**LOC100522887 – Caspase-4, Sus scrofa [F1SV36]**

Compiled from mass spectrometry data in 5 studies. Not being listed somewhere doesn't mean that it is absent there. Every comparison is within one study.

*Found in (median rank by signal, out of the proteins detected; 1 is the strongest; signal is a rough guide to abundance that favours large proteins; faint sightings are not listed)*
- lung lower lobe: rank 2200 of 3200 (1 study)
- liver: rank 3300 of 5600 (1 study)
- lung: rank 3500 of 6100 (1 study)
- lung: rank 3100 of 4600 (1 study)

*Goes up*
- skeletal muscle (tibialis cranialis) of 3.5-month-old pigs | Duchenne muscular dystrophy model (DMD exon 52 deletion) vs wild type | 2.8× (n=3)